== Drosophila melanogaster Protein lingerer (lig) [Q86S05] ==

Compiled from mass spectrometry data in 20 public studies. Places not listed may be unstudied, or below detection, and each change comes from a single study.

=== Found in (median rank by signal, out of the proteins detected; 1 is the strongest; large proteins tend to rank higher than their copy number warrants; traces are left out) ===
  embryo — no. 300 of 1600 (1 study)
  testis — no. 670 of 5700 (1 study)
  S2R+ cells — no. 680 of 4200 (1 study)
  S2 cells — no. 490 of 1400 (1 study)
  S2 cells (Drosophila melanogaster with Cricket paralysis virus) — no. 500 of 1400 (1 study)
  head — no. 1200 of 5300 (3 studies, 730 to 2000)
  prepupa — no. 1400 of 6900 (1 study)
  larva — no. 1700 of 5100 (2 studies)
  whole body — no. 1700 of 4900 (2 studies, 730 to 2600)
  male accessory gland — no. 920 of 1500 (1 study)
  flight muscle — no. 1200 of 2200 (1 study)
  midgut — no. 1400 of 2400 (1 study)
  preblastoderm embryo extract — no. 1500 of 2500 (1 study)

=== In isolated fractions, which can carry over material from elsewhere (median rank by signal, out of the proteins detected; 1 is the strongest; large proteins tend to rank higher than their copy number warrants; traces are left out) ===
  ovarian somatic cells, chromatin — no. 110 of 690 (1 study)
  embryo, nucleus — no. 290 of 3600 (1 study)
  Kc167 cells, nucleus — no. 410 of 3600 (1 study)
  L2-4 cells, chromatin — no. 420 of 3400 (1 study)
  L2-4 cells, final pellet — no. 700 of 3300 (1 study)
  S2 cells, lipid droplets — no. 810 of 4100 (1 study)
  L2-4 cells, membranes — no. 960 of 3900 (1 study)
  L2-4 cells, cytoplasm — no. 940 of 3300 (1 study)
  L2-4 cells, soluble nuclear extract — no. 1100 of 3800 (1 study)

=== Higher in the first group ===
  salm knockdown vs wild type [indirect flight muscles of adult Drosophila melanogaster]: 2.3× (n=2)

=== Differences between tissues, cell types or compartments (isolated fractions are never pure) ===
  jump muscle vs flight muscle [Drosophila melanogaster]: 1.8× higher (n=2)